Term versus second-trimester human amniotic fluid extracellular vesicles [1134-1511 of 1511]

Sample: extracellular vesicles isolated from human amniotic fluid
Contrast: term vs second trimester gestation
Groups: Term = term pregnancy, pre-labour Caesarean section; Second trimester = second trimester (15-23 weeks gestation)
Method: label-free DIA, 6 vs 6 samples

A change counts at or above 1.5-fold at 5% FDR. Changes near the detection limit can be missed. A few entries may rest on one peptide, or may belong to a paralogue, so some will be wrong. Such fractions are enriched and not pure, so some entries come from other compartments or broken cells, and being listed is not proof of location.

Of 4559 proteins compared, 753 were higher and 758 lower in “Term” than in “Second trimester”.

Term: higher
UDP-glucose:glycoprotein glucosyltransferase 1 (UGGT1): 2.2-fold, 6/6 agree; Chorionic somatomammotropin hormone 1 (CSH1/CSH2): 2.2-fold, 6/6 agree; Charged multivesicular body protein 4a (CHMP4A): 2.2-fold, 6/6 agree; Cystatin-B (CSTB): 2.2-fold, 6/6 agree; ATP-binding cassette sub-family A member 13 (ABCA13): 2.2-fold, 6/6 agree; Proteasome subunit alpha type-1 (PSMA1): 2.2-fold, 6/6 agree; Proteasome subunit alpha type-4 (PSMA4): 2.2-fold, 6/6 agree; F-actin-capping protein subunit beta (CAPZB): 2.2-fold, 6/6 agree; Tubulin beta-4A chain (TUBB4A): 2.2-fold, 6/6 agree; Protocadherin-1 (PCDH1): 2.2-fold, 6/6 agree.
Galectin-3-binding protein (LGALS3BP): 2.2-fold, 6/6 agree; FXYD domain-containing ion transport regulator 3 (FXYD3): 2.2-fold, 6/6 agree; Deoxyribonuclease-1 (DNASE1): 2.2-fold, 6/6 agree; Glyceraldehyde-3-phosphate dehydrogenase (GAPDH): 2.2-fold, 6/6 agree; Dermokine (DMKN): 2.2-fold, 6/6 agree; Proteasome subunit beta type-6 (PSMB6): 2.2-fold, 6/6 agree; Synapsin-1 (SYN1): 2.2-fold, 6/6 agree; Polypeptide N-acetylgalactosaminyltransferase 6 (GALNT6): 2.2-fold, 6/6 agree; Protein OSCP1 (OSCP1): 2.2-fold, 5/5 agree; Protein S100-A16 (S100A16): 2.2-fold, 6/6 agree.
Toll-like receptor 5 (TLR5): 2.2-fold, 6/6 agree; Lysosome-associated membrane glycoprotein 3 (LAMP3): 2.2-fold, 6/6 agree; Probable non-functional immunoglobulin kappa variable 3-7 (IGKV3-7): 2.2-fold, 6/6 agree; Vacuolar protein sorting-associated protein 28 homolog (VPS28): 2.1-fold, 6/6 agree; Galectin-9 (LGALS9): 2.1-fold, 6/6 agree; Proteasome subunit alpha type-6 (PSMA6): 2.1-fold, 6/6 agree; Tumor susceptibility gene 101 protein (TSG101): 2.1-fold, 6/6 agree; Programmed cell death 6-interacting protein (PDCD6IP): 2.1-fold, 6/6 agree; GTP-binding protein Rit1 (RIT1): 2.1-fold, 6/6 agree; Leukocyte surface antigen CD47 (CD47): 2.1-fold, 6/6 agree.
Histone deacetylase 11 (HDAC11): 2.1-fold, 5/5 agree; Proteasome subunit beta type-2 (PSMB2): 2.1-fold, 6/6 agree; Proteasome subunit alpha type-7 (PSMA7): 2.1-fold, 6/6 agree; Synaptogyrin-1 (SYNGR1): 2.1-fold, 6/6 agree; Carboxypeptidase N subunit 2 (CPN2): 2.1-fold, 6/6 agree; Synaptotagmin-like protein 4 (SYTL4): 2.1-fold, 6/6 agree; Tensin-1 (TNS1): 2.1-fold, 6/6 agree; Alpha-1B-glycoprotein (A1BG): 2.1-fold, 6/6 agree; V-type proton ATPase subunit G 1 (ATP6V1G1): 2.1-fold, 6/6 agree; Ras-related protein Rab-3D (RAB3D): 2.1-fold, 6/6 agree.
Protein S100-A14 (S100A14): 2.1-fold, 6/6 agree; Inter-alpha-trypsin inhibitor heavy chain H4 (ITIH4): 2.1-fold, 6/6 agree; Polypeptide N-acetylgalactosaminyltransferase 16 (GALNT16): 2.1-fold, 5/5 agree; Inter-alpha-trypsin inhibitor heavy chain H3 (ITIH3): 2.1-fold, 6/6 agree; Immunoglobulin kappa variable 3-20 (IGKV3-20): 2.1-fold, 6/6 agree; G-protein coupled receptor family C group 5 member C (GPRC5C): 2.1-fold, 6/6 agree; GDH/6PGL endoplasmic bifunctional protein (H6PD): 2.1-fold, 6/6 agree; Tyrosine-protein kinase FRK (FRK): 2.1-fold, 6/6 agree; Synaptotagmin-1 (SYT1): 2.1-fold, 6/6 agree; Semaphorin-3G (SEMA3G): 2.1-fold, 6/6 agree.
Immunoglobulin heavy variable 3-73 (IGHV3-73): 2.1-fold, 6/6 agree; Coiled-coil domain-containing protein 50 (CCDC50): 2.1-fold, 6/6 agree; Vesicle-associated membrane protein 3 (VAMP3): 2.1-fold, 6/6 agree; DnaJ homolog subfamily A member 4 (DNAJA4): 2.1-fold, 6/6 agree; Lysosome-associated membrane glycoprotein 2 (LAMP2): 2.1-fold, 6/6 agree; Tripartite motif-containing protein 16 (TRIM16): 2-fold, 6/6 agree; Proteasome subunit alpha type-5 (PSMA5): 2-fold, 6/6 agree; Interleukin-1 receptor type 1 (IL1R1): 2-fold, 6/6 agree; CTP synthase 1 (CTPS1): 2-fold, 6/6 agree; Protein Niban 1 (NIBAN1): 2-fold, 6/6 agree.
Neuronal membrane glycoprotein M6-b (GPM6B): 2-fold, 6/6 agree; Golgi-associated plant pathogenesis-related protein 1 (GLIPR2): 2-fold, 6/6 agree; Pentraxin-related protein PTX3 (PTX3): 2-fold, 6/6 agree; Tigger transposable element-derived protein 7 (TIGD7): 2-fold, 5/5 agree; N-acetylgalactosaminyltransferase 7 (GALNT7): 2-fold, 6/6 agree; Leucine zipper transcription factor-like protein 1 (LZTFL1): 2-fold, 6/6 agree; Albumin (ALB): 2-fold, 6/6 agree; Heat shock-related 70 kDa protein 2 (HSPA2): 2-fold, 6/6 agree; C1GALT1-specific chaperone 1 (C1GALT1C1): 2-fold, 6/6 agree; Misshapen-like kinase 1 (MINK1): 2-fold, 6/6 agree.
Vesicle-associated membrane protein 2 (VAMP2): 2-fold, 6/6 agree; Polypeptide N-acetylgalactosaminyltransferase 12 (GALNT12): 2-fold, 6/6 agree; Major prion protein (PRNP): 2-fold, 6/6 agree; Integrin alpha-3 (ITGA3): 2-fold, 6/6 agree; BBSome complex member BBS2 (BBS2): 2-fold, 6/6 agree; Vacuolar protein sorting-associated protein 37A (VPS37A): 2-fold, 6/6 agree; Atlastin-3 (ATL3): 2-fold, 6/6 agree; WAS/WASL-interacting protein family member 2 (WIPF2): 2-fold, 6/6 agree; Calpain small subunit 2 (CAPNS2): 2-fold, 6/6 agree; Uncharacterized protein C18orf63 (C18orf63): 2-fold, 6/6 agree.
Integral membrane protein 2B (ITM2B): 2-fold, 6/6 agree; RuvB-like 1 (RUVBL1): 2-fold, 6/6 agree; Chitinase domain-containing protein 1 (CHID1): 2-fold, 6/6 agree; V-type proton ATPase subunit F (ATP6V1F): 2-fold, 6/6 agree; Arf-GAP with SH3 domain, ANK repeat and PH domain-containing protein 2 (ASAP2): 2-fold, 6/6 agree; Immunoglobulin kappa variable 3D-20 (IGKV3D-20): 1.9-fold, 6/6 agree; Hypoxia up-regulated protein 1 (HYOU1): 1.9-fold, 6/6 agree; Disco-interacting protein 2 homolog A (DIP2A): 1.9-fold, 6/6 agree; F-box only protein 3 (FBXO3): 1.9-fold, 6/6 agree; TBC1 domain family member 10A (TBC1D10A): 1.9-fold, 6/6 agree.
Diacylglycerol kinase alpha (DGKA): 1.9-fold, 6/6 agree; Pyruvate kinase PKM (PKM): 1.9-fold, 6/6 agree; Syntaxin-1B (STX1B): 1.9-fold, 6/6 agree; Serine/threonine-protein kinase Nek7 (NEK7): 1.9-fold, 6/6 agree; Tumor necrosis factor receptor type 1-associated DEATH domain protein (TRADD): 1.9-fold, 6/6 agree; Fructose-bisphosphate aldolase A (ALDOA): 1.9-fold, 6/6 agree; Dynamin-1 (DNM1): 1.9-fold, 6/6 agree; Serum amyloid P-component (APCS): 1.9-fold, 6/6 agree; Ras-related protein Rab-4B (RAB4B): 1.9-fold, 6/6 agree; V-type proton ATPase subunit d 1 (ATP6V0D1): 1.9-fold, 6/6 agree.
Dystroglycan 1 (DAG1): 1.9-fold, 6/6 agree; Aspartate aminotransferase, mitochondrial (GOT2): 1.9-fold, 6/6 agree; Plasma serine protease inhibitor (SERPINA5): 1.9-fold, 5/6 agree; Influenza virus NS1A-binding protein (IVNS1ABP): 1.9-fold, 6/6 agree; USP6 N-terminal-like protein (USP6NL): 1.9-fold, 6/6 agree; Coagulation factor XII (F12): 1.9-fold, 6/6 agree; Importin-7 (IPO7): 1.9-fold, 5/6 agree; Clathrin light chain A (CLTA): 1.9-fold, 6/6 agree; Pleckstrin homology domain-containing family B member 2 (PLEKHB2): 1.9-fold, 6/6 agree; Glial fibrillary acidic protein (GFAP): 1.9-fold, 6/6 agree.
Excitatory amino acid transporter 3 (SLC1A1): 1.9-fold, 5/6 agree; Ras-related protein Rab-12 (RAB12): 1.9-fold, 6/6 agree; Annexin A11 (ANXA11): 1.9-fold, 6/6 agree; Alpha-N-acetylgalactosaminide alpha-2,6-sialyltransferase 6 (ST6GALNAC6): 1.9-fold, 6/6 agree; Microtubule-associated protein tau (MAPT): 1.9-fold, 6/6 agree; Transcriptional activator protein Pur-alpha (PURA): 1.9-fold, 6/6 agree; DNA replication licensing factor MCM3 (MCM3): 1.9-fold, 6/6 agree; Sodium/potassium-transporting ATPase subunit alpha-2 (ATP1A2): 1.9-fold, 6/6 agree; Tyrosine-protein kinase Yes (YES1): 1.8-fold, 6/6 agree; Torsin-2A (TOR2A): 1.8-fold, 6/6 agree.
Guanine nucleotide-binding protein G(i) subunit alpha-1 (GNAI1): 1.8-fold, 6/6 agree; Torsin-1A (TOR1A): 1.8-fold, 6/6 agree; P2X purinoceptor 4 (P2RX4): 1.8-fold, 6/6 agree; Podocalyxin (PODXL): 1.8-fold, 6/6 agree; Tumor necrosis factor ligand superfamily member 10 (TNFSF10): 1.8-fold, 6/6 agree; Cordon-bleu protein-like 1 (COBLL1): 1.8-fold, 6/6 agree; Heat shock 70 kDa protein 13 (HSPA13): 1.8-fold, 6/6 agree; Spermine synthase (SMS): 1.8-fold, 6/6 agree; Myelin proteolipid protein (PLP1): 1.8-fold, 6/6 agree; Phosphatidylinositol 5-phosphate 4-kinase type-2 beta (PIP4K2B): 1.8-fold, 6/6 agree.
Integrin alpha-9 (ITGA9): 1.8-fold, 6/6 agree; Sodium/potassium-transporting ATPase subunit alpha-3 (ATP1A3): 1.8-fold, 6/6 agree; Casein kinase I isoform delta (CSNK1D): 1.8-fold, 6/6 agree; Glutathione hydrolase 7 (GGT7): 1.8-fold, 6/6 agree; Nostrin (NOSTRIN): 1.8-fold, 6/6 agree; NIF3-like protein 1 (NIF3L1): 1.8-fold, 6/6 agree; L-lactate dehydrogenase A chain (LDHA): 1.8-fold, 6/6 agree; Myelin basic protein (MBP): 1.8-fold, 6/6 agree; Immunoglobulin superfamily member 8 (IGSF8): 1.8-fold, 6/6 agree; UDP-N-acetylhexosamine pyrophosphorylase (UAP1): 1.8-fold, 6/6 agree.
Alpha-1,6-mannosylglycoprotein 6-beta-N-acetylglucosaminyltransferase A (MGAT5): 1.8-fold, 6/6 agree; Palmitoyl-protein thioesterase 1 (PPT1): 1.8-fold, 6/6 agree; NADH-cytochrome b5 reductase 3 (CYB5R3): 1.8-fold, 6/6 agree; Coatomer subunit zeta-1 (COPZ1): 1.8-fold, 6/6 agree; E3 ubiquitin-protein ligase TRIM23 (TRIM23): 1.8-fold, 6/6 agree; Mitochondrial adenyl nucleotide antiporter SLC25A25 (SLC25A25/SLC25A23): 1.8-fold, 6/6 agree; Tetraspanin-7 (TSPAN7): 1.8-fold, 6/6 agree; Heat shock 70 kDa protein 1A (HSPA1A/HSPA1B): 1.8-fold, 6/6 agree; Sodium/potassium-transporting ATPase subunit beta-1 (ATP1B1): 1.8-fold, 6/6 agree; E3 ubiquitin-protein ligase CHIP (STUB1): 1.8-fold, 5/5 agree.
Secretory carrier-associated membrane protein 1 (SCAMP1): 1.8-fold, 6/6 agree; E3 ubiquitin-protein ligase HUWE1 (HUWE1): 1.8-fold, 6/6 agree; Voltage-dependent calcium channel subunit alpha-2/delta-2 (CACNA2D2): 1.7-fold, 6/6 agree; Plasminogen activator inhibitor 2 (SERPINB2): 1.7-fold, 6/6 agree; Small nuclear ribonucleoprotein-associated proteins B and B' (SNRPB): 1.7-fold, 6/6 agree; Adenosine 5'-monophosphoramidase HINT3 (HINT3): 1.7-fold, 6/6 agree; Immunoglobulin alpha-2 heavy chain (P0DOX2): 1.7-fold, 6/6 agree; Ras-related protein Rab-14 (RAB14): 1.7-fold, 6/6 agree; Ezrin (EZR): 1.7-fold, 6/6 agree; Actin-related protein 2/3 complex subunit 5 (ARPC5): 1.7-fold, 6/6 agree.
Myelin regulatory factor (MYRF): 1.7-fold, 6/6 agree; Serine incorporator 3 (SERINC3): 1.7-fold, 6/6 agree; Unconventional myosin-Ic (MYO1C): 1.7-fold, 6/6 agree; Vacuolar protein-sorting-associated protein 36 (VPS36): 1.7-fold, 6/6 agree; Proteasome subunit beta type-7 (PSMB7): 1.7-fold, 6/6 agree; Endophilin-A2 (SH3GL1): 1.7-fold, 6/6 agree; Cell division control protein 42 homolog (CDC42): 1.7-fold, 6/6 agree; Beta-1,4-galactosyltransferase 3 (B4GALT3): 1.7-fold, 6/6 agree; Vacuolar protein-sorting-associated protein 25 (VPS25): 1.7-fold, 6/6 agree; Vinculin (VCL): 1.7-fold, 6/6 agree.
Syntaxin-7 (STX7): 1.7-fold, 6/6 agree; Serine/threonine-protein kinase 3 (STK3): 1.7-fold, 6/6 agree; Solute carrier family 2, facilitated glucose transporter member 3 (SLC2A3): 1.7-fold, 6/6 agree; Importin-5 (IPO5): 1.7-fold, 6/6 agree; TOM1-like protein 1 (TOM1L1): 1.7-fold, 6/6 agree; Tetraspanin-15 (TSPAN15): 1.7-fold, 6/6 agree; Vitamin D-binding protein (GC): 1.7-fold, 6/6 agree; Fatty acid synthase (FASN): 1.7-fold, 6/6 agree; Complement C2 (C2): 1.6-fold, 6/6 agree; Low affinity immunoglobulin gamma Fc region receptor III-A (FCGR3A): 1.6-fold, 6/6 agree.
Acetoacetyl-CoA synthetase (AACS): 1.6-fold, 6/6 agree; BOS complex subunit NOMO3 (NOMO3/NOMO1/NOMO2): 1.6-fold, 6/6 agree; Alpha-actinin-1 (ACTN1): 1.6-fold, 6/6 agree; Peroxiredoxin-5, mitochondrial (PRDX5): 1.6-fold, 6/6 agree; Ras-related protein Rap-1A (RAP1A): 1.6-fold, 6/6 agree; Toll-interacting protein (TOLLIP): 1.6-fold, 6/6 agree; UBX domain-containing protein 6 (UBXN6): 1.6-fold, 6/6 agree; Fatty acid CoA ligase Acsl3 (ACSL3): 1.6-fold, 6/6 agree; Protein KHNYN (KHNYN): 1.6-fold, 6/6 agree; Protein XRP2 (RP2): 1.6-fold, 6/6 agree.
SH3 and multiple ankyrin repeat domains protein 2 (SHANK2): 1.6-fold, 6/6 agree; Peptidyl-glycine alpha-amidating monooxygenase (PAM): 1.6-fold, 6/6 agree; Calpain small subunit 1 (CAPNS1): 1.6-fold, 6/6 agree; Phospholipid-transporting ATPase IA (ATP8A1): 1.6-fold, 6/6 agree; Ras-related protein Rab-5B (RAB5B): 1.6-fold, 6/6 agree; Nucleoside diphosphate kinase 3 (NME3): 1.6-fold, 6/6 agree; DCC-interacting protein 13-alpha (APPL1): 1.6-fold, 6/6 agree; Striatin (STRN): 1.6-fold, 6/6 agree; F-actin-capping protein subunit alpha-1 (CAPZA1): 1.6-fold, 6/6 agree; Casein kinase II subunit beta (CSNK2B): 1.5-fold, 5/5 agree.
Importin subunit beta-1 (KPNB1): 1.5-fold, 6/6 agree; Signal-transducing adaptor protein 2 (STAP2): 1.5-fold, 6/6 agree; Syntaxin-binding protein 1 (STXBP1): 1.5-fold, 6/6 agree; F-actin-capping protein subunit alpha-2 (CAPZA2): 1.5-fold, 6/6 agree; Ephrin type-A receptor 2 (EPHA2): 1.5-fold, 6/6 agree; Ras-related protein Rap-2b (RAP2B): 1.5-fold, 6/6 agree.

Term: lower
cAMP-dependent protein kinase catalytic subunit alpha (PRKACA): 2-fold, 6/6 agree; Uridine 5'-monophosphate synthase (UMPS): 2-fold, 6/6 agree; Small ribosomal subunit protein uS9 (RPS16): 2-fold, 6/6 agree; Pseudouridine-5'-phosphatase (PUDP): 2-fold, 4/4 agree; Large ribosomal subunit protein eL14 (RPL14): 2-fold, 6/6 agree; Ribose-phosphate pyrophosphokinase 1 (PRPS1): 2-fold, 6/6 agree; MARCKS-related protein (MARCKSL1): 2-fold, 6/6 agree; Fumarylacetoacetase (FAH): 2-fold, 6/6 agree; Vasodilator-stimulated phosphoprotein (VASP): 2-fold, 6/6 agree; Krev interaction trapped protein 1 (KRIT1): 1.9-fold, 6/6 agree; Small ribosomal subunit protein eS4, X isoform (RPS4X): 1.9-fold, 6/6 agree.
Protein phosphatase 1B (PPM1B): 1.9-fold, 5/5 agree; Succinyl-CoA:3-ketoacid coenzyme A transferase 1, mitochondrial (OXCT1): 1.9-fold, 4/4 agree; Villin-like protein (VILL): 1.9-fold, 6/6 agree; Tissue alpha-L-fucosidase (FUCA1): 1.9-fold, 6/6 agree; Ubiquitin recognition factor in ER-associated degradation protein 1 (UFD1): 1.9-fold, 5/6 agree; Thimet oligopeptidase (THOP1): 1.9-fold, 6/6 agree; Guanine nucleotide exchange factor MSS4 (RABIF): 1.9-fold, 4/5 agree; Large ribosomal subunit protein eL30 (RPL30): 1.9-fold, 6/6 agree; MAP kinase-activated protein kinase 2 (MAPKAPK2): 1.9-fold, 6/6 agree; Small ribosomal subunit protein eS1 (RPS3A): 1.9-fold, 6/6 agree; Histamine N-methyltransferase (HNMT): 1.9-fold, 4/4 agree.
Aldo-keto reductase family 1 member C1 (AKR1C1): 1.9-fold, 6/6 agree; U5 small nuclear ribonucleoprotein 200 kDa helicase (SNRNP200): 1.9-fold, 6/6 agree; Glycerophosphocholine cholinephosphodiesterase ENPP6 (ENPP6): 1.9-fold, 6/6 agree; Phosphatidylinositol 4-kinase alpha (PI4KA): 1.9-fold, 6/6 agree; Ubiquitin-conjugating enzyme E2 D1 (UBE2D1): 1.9-fold, 5/6 agree; Amidophosphoribosyltransferase (PPAT): 1.9-fold, 6/6 agree; cAMP-dependent protein kinase type II-alpha regulatory subunit (PRKAR2A): 1.9-fold, 6/6 agree; Cysteine and tyrosine-rich protein 1 (CYYR1): 1.9-fold, 6/6 agree; Mitogen-activated protein kinase 13 (MAPK13): 1.9-fold, 6/6 agree; Mannosyl-oligosaccharide 1,2-alpha-mannosidase IB (MAN1A2): 1.9-fold, 6/6 agree; Ribosomal protein eS27-like (RPS27L): 1.9-fold, 6/6 agree.
Neurogenic locus notch homolog protein 3 (NOTCH3): 1.9-fold, 6/6 agree; Small ribosomal subunit protein uS17 (RPS11): 1.9-fold, 6/6 agree; Putative hydrolase DDAH2 (DDAH2): 1.9-fold, 6/6 agree; ATP-dependent RNA helicase A (DHX9): 1.9-fold, 6/6 agree; Protein-lysine 6-oxidase (LOX): 1.9-fold, 6/6 agree; Small ribosomal subunit protein uS15 (RPS13): 1.9-fold, 6/6 agree; Pre-mRNA-processing factor 19 (PRPF19): 1.9-fold, 5/5 agree; Phosphopantothenate--cysteine ligase (PPCS): 1.9-fold, 5/5 agree; Large ribosomal subunit protein uL1 (RPL10A): 1.9-fold, 6/6 agree; IgG receptor FcRn large subunit p51 (FCGRT): 1.9-fold, 6/6 agree; Omega-amidase NIT2 (NIT2): 1.9-fold, 6/6 agree.
Inverted formin-2 (INF2): 1.9-fold, 6/6 agree; Coiled-coil domain-containing protein 80 (CCDC80): 1.9-fold, 6/6 agree; Unconventional myosin-VI (MYO6): 1.9-fold, 6/6 agree; Carbonyl reductase [NADPH] 3 (CBR3): 1.9-fold, 6/6 agree; Large ribosomal subunit protein uL4 (RPL4): 1.9-fold, 6/6 agree; Dihydropteridine reductase (QDPR): 1.9-fold, 6/6 agree; Small ribosomal subunit protein eS6 (RPS6): 1.8-fold, 6/6 agree; Sorting nexin-2 (SNX2): 1.8-fold, 6/6 agree; 26S proteasome non-ATPase regulatory subunit 5 (PSMD5): 1.8-fold, 6/6 agree; Intraflagellar transport protein 172 homolog (IFT172): 1.8-fold, 6/6 agree; Farnesyl pyrophosphate synthase (FDPS): 1.8-fold, 6/6 agree.
V-set domain-containing T-cell activation inhibitor 1 (VTCN1): 1.8-fold, 6/6 agree; WD repeat-containing protein 1 (WDR1): 1.8-fold, 6/6 agree; WASH complex subunit 2A (WASHC2A/WASHC2C): 1.8-fold, 6/6 agree; Phospholipid scramblase 4 (PLSCR4): 1.8-fold, 6/6 agree; Zinc finger ZZ-type and EF-hand domain-containing protein 1 (ZZEF1): 1.8-fold, 6/6 agree; FAS-associated factor 1 (FAF1): 1.8-fold, 5/5 agree; CTP synthase 2 (CTPS2): 1.8-fold, 6/6 agree; Ubiquitin thioesterase otulin (OTULIN): 1.8-fold, 6/6 agree; Coronin-1B (CORO1B): 1.8-fold, 6/6 agree; Acireductone dioxygenase (ADI1): 1.8-fold, 6/6 agree; Septin-9 (SEPTIN9): 1.8-fold, 6/6 agree.
Pre-mRNA-processing-splicing factor 8 (PRPF8): 1.8-fold, 6/6 agree; Calmodulin-1 (CALM1/CALM2/CALM3): 1.8-fold, 6/6 agree; Coronin-7 (CORO7): 1.8-fold, 6/6 agree; Surfeit locus protein 4 (SURF4): 1.8-fold, 6/6 agree; Rho GDP-dissociation inhibitor 1 (ARHGDIA): 1.8-fold, 6/6 agree; Eukaryotic peptide chain release factor subunit 1 (ETF1): 1.8-fold, 6/6 agree; Serpin B6 (SERPINB6): 1.8-fold, 6/6 agree; Large ribosomal subunit protein uL14 (RPL23): 1.8-fold, 6/6 agree; Nucleoside diphosphate kinase A (NME1): 1.8-fold, 6/6 agree; Large ribosomal subunit protein eL15 (RPL15): 1.8-fold, 6/6 agree; Adhesion G-protein coupled receptor G1 (ADGRG1): 1.8-fold, 6/6 agree.
SPARC (SPARC): 1.8-fold, 6/6 agree; Endothelin receptor type B (EDNRB): 1.8-fold, 4/4 agree; Large ribosomal subunit protein uL22 (RPL17): 1.8-fold, 6/6 agree; Serine/threonine-protein phosphatase 2A 56 kDa regulatory subunit gamma isoform (PPP2R5C): 1.8-fold, 6/6 agree; Neuropilin-1 (NRP1): 1.8-fold, 6/6 agree; Isochorismatase domain-containing protein 1 (ISOC1): 1.8-fold, 6/6 agree; 5'-AMP-activated protein kinase subunit gamma-1 (PRKAG1): 1.8-fold, 6/6 agree; Calcium-regulated heat-stable protein 1 (CARHSP1): 1.8-fold, 6/6 agree; Large ribosomal subunit protein eL8 (RPL7A): 1.8-fold, 6/6 agree; Non-POU domain-containing octamer-binding protein (NONO): 1.8-fold, 6/6 agree; Large ribosomal subunit protein uL10 (RPLP0): 1.8-fold, 6/6 agree.
Creatine kinase B-type (CKB): 1.8-fold, 6/6 agree; Carbonic anhydrase 4 (CA4): 1.8-fold, 6/6 agree; Heterogeneous nuclear ribonucleoprotein U-like protein 2 (HNRNPUL2): 1.8-fold, 5/5 agree; Histone deacetylase 1 (HDAC1): 1.8-fold, 6/6 agree; Small ribosomal subunit protein uS13 (RPS18): 1.7-fold, 6/6 agree; Dynein light chain 2, cytoplasmic (DYNLL2): 1.7-fold, 6/6 agree; Ephrin type-B receptor 4 (EPHB4): 1.7-fold, 6/6 agree; NADH dehydrogenase [ubiquinone] 1 alpha subcomplex subunit 6 (NDUFA6): 1.7-fold, 6/6 agree; NAD-dependent malic enzyme, mitochondrial (ME2): 1.7-fold, 6/6 agree; Aflatoxin B1 aldehyde reductase member 2 (AKR7A2): 1.7-fold, 6/6 agree; Density-regulated protein (DENR): 1.7-fold, 4/4 agree.
Alpha-aminoadipic semialdehyde dehydrogenase (ALDH7A1): 1.7-fold, 6/6 agree; Receptor-type tyrosine-protein phosphatase F (PTPRF): 1.7-fold, 6/6 agree; UDP-glucose 4-epimerase (GALE): 1.7-fold, 6/6 agree; Thioredoxin-dependent peroxide reductase, mitochondrial (PRDX3): 1.7-fold, 6/6 agree; Mitogen-activated protein kinase 14 (MAPK14): 1.7-fold, 6/6 agree; Serpin B8 (SERPINB8): 1.7-fold, 6/6 agree; Regulator of nonsense transcripts 1 (UPF1): 1.7-fold, 6/6 agree; Tyrosine-protein phosphatase non-receptor type 3 (PTPN3): 1.7-fold, 5/5 agree; H/ACA ribonucleoprotein complex subunit DKC1 (DKC1): 1.7-fold, 5/5 agree; Large ribosomal subunit protein uL5 (RPL11): 1.7-fold, 6/6 agree; Splicing factor, proline- and glutamine-rich (SFPQ): 1.7-fold, 6/6 agree.
Mitogen-activated protein kinase 9 (MAPK9): 1.7-fold, 4/4 agree; Heterogeneous nuclear ribonucleoprotein U (HNRNPU): 1.7-fold, 6/6 agree; RNA-binding protein Raly (RALY): 1.7-fold, 6/6 agree; Prostaglandin E synthase 3 (PTGES3): 1.7-fold, 6/6 agree; Small ribosomal subunit protein uS7 (RPS5): 1.7-fold, 6/6 agree; Eukaryotic translation initiation factor 5A-1 (EIF5A): 1.7-fold, 6/6 agree; MMS19 nucleotide excision repair protein homolog (MMS19): 1.7-fold, 6/6 agree; Lactadherin (MFGE8): 1.7-fold, 6/6 agree; cAMP-dependent protein kinase type II-beta regulatory subunit (PRKAR2B): 1.7-fold, 6/6 agree; Ras-related protein Rab-17 (RAB17): 1.7-fold, 6/6 agree; Small ribosomal subunit protein uS8 (RPS15A): 1.7-fold, 6/6 agree.
Large ribosomal subunit protein uL15 (RPL27A): 1.7-fold, 6/6 agree; Intraflagellar transport protein 27 homolog (IFT27): 1.6-fold, 5/6 agree; Follistatin-related protein 1 (FSTL1): 1.6-fold, 5/6 agree; Succinate dehydrogenase [ubiquinone] flavoprotein subunit, mitochondrial (SDHA): 1.6-fold, 6/6 agree; Small ribosomal subunit protein uS3 (RPS3): 1.6-fold, 6/6 agree; 6-phosphogluconolactonase (PGLS): 1.6-fold, 6/6 agree; Cytoplasmic dynein 2 heavy chain 1 (DYNC2H1): 1.6-fold, 6/6 agree; Activator of 90 kDa heat shock protein ATPase homolog 1 (AHSA1): 1.6-fold, 6/6 agree; Calcyclin-binding protein (CACYBP): 1.6-fold, 6/6 agree; Mitogen-activated protein kinase 1 (MAPK1): 1.6-fold, 6/6 agree; Rho GTPase-activating protein 17 (ARHGAP17): 1.6-fold, 5/6 agree.
DnaJ homolog subfamily C member 13 (DNAJC13): 1.6-fold, 6/6 agree; Ubiquitin carboxyl-terminal hydrolase 14 (USP14): 1.6-fold, 6/6 agree; Sodium/potassium-transporting ATPase subunit beta-3 (ATP1B3): 1.6-fold, 6/6 agree; Large ribosomal subunit protein eL13 (RPL13): 1.6-fold, 6/6 agree; Divergent protein kinase domain 2A (DIPK2A): 1.6-fold, 6/6 agree; Protein farnesyltransferase/geranylgeranyltransferase type-1 subunit alpha (FNTA): 1.6-fold, 5/6 agree; Protein transport protein Sec31A (SEC31A): 1.6-fold, 6/6 agree; T-complex protein 1 subunit theta (CCT8): 1.6-fold, 6/6 agree; ATP-dependent RNA helicase DHX15 (DHX15): 1.6-fold, 6/6 agree; Glutaredoxin-3 (GLRX3): 1.6-fold, 6/6 agree; Syntenin-2 (SDCBP2): 1.6-fold, 6/6 agree.
Large ribosomal subunit protein eL19 (RPL19): 1.6-fold, 6/6 agree; Small ribosomal subunit protein uS11 (RPS14): 1.6-fold, 6/6 agree; Sorting nexin-3 (SNX3): 1.6-fold, 6/6 agree; 15-hydroxyprostaglandin dehydrogenase [NAD(+)] (HPGD): 1.6-fold, 6/6 agree; Proline-rich protein 15 (PRR15): 1.6-fold, 6/6 agree; Phosphorylase b kinase regulatory subunit beta (PHKB): 1.6-fold, 6/6 agree; Ubiquitin-like-conjugating enzyme ATG3 (ATG3): 1.6-fold, 6/6 agree; Hepatocyte growth factor receptor (MET): 1.6-fold, 6/6 agree; Tetraspanin-14 (TSPAN14): 1.6-fold, 6/6 agree; Eukaryotic initiation factor 4A-I (EIF4A1): 1.6-fold, 6/6 agree; Protein transport protein Sec24C (SEC24C): 1.6-fold, 6/6 agree.
Transmembrane emp24 domain-containing protein 10 (TMED10): 1.6-fold, 6/6 agree; Unconventional myosin-Id (MYO1D): 1.6-fold, 6/6 agree; Elongation factor-like GTPase 1 (EFL1): 1.6-fold, 6/6 agree; Dual specificity protein phosphatase 3 (DUSP3): 1.6-fold, 6/6 agree; Citrate synthase, mitochondrial (CS): 1.6-fold, 6/6 agree; Pyridoxal kinase (PDXK): 1.6-fold, 6/6 agree; Small ribosomal subunit protein uS10 (RPS20): 1.6-fold, 6/6 agree; Prostaglandin reductase 1 (PTGR1): 1.5-fold, 6/6 agree; Protein farnesyltransferase subunit beta (FNTB): 1.5-fold, 6/6 agree; Sorting nexin-6 (SNX6): 1.5-fold, 6/6 agree; Transmembrane emp24 domain-containing protein 7 (TMED7): 1.5-fold, 6/6 agree.
Deaminated glutathione amidase (NIT1): 1.5-fold, 6/6 agree; Serine/threonine-protein phosphatase CPPED1 (CPPED1): 1.5-fold, 6/6 agree; AP-2 complex subunit alpha-1 (AP2A1): 1.5-fold, 6/6 agree; Ubiquitin domain-containing protein 2 (UBTD2): 1.5-fold, 6/6 agree; Sec1 family domain-containing protein 1 (SCFD1): 1.5-fold, 6/6 agree; Large ribosomal subunit protein uL24 (RPL26): 1.5-fold, 6/6 agree; Neutral amino acid transporter B(0) (SLC1A5): 1.5-fold, 6/6 agree.